PBANKA_0805700 (heat shock protein 90, putative), Plasmodium berghei

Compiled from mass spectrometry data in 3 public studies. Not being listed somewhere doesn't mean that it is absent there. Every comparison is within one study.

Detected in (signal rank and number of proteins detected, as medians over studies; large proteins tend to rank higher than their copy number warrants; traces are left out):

  zygotes [rank 4 of 1200 (1 study)]
  schizonts [rank 160 of 1800 (1 study)]
  salivary gland (Anopheles gambiae with Plasmodium berghei) [rank 630 of 3000 (1 study)]

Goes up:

  Plasmodium berghei infection vs uninfected — salivary glands of adult female Anopheles gambiae mosquitoes — quantified only in P. berghei infected (n=3)